Isoleucine--tRNA ligase, cytoplasmic (iars1) in Danio rerio [A0A8N7UZX0]

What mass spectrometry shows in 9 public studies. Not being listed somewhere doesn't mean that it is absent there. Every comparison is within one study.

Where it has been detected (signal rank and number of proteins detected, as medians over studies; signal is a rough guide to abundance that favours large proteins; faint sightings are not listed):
* PAC2 cells	rank 180 of 6400 (1 study)
* sperm	rank 370 of 4700 (1 study)
* larva	rank 750 of 6000 (1 study)
* embryo	rank 820 of 4600 (2 studies, 510 to 1100)
* liver	rank 890 of 5200 (1 study)
* gut	rank 320 of 480 (1 study)
* gastrointestinal tract	rank 1100 of 1700 (1 study)

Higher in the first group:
* whole eyes of adult zebrafish; bbs1 knockout vs wild type: 3.2x (n=4)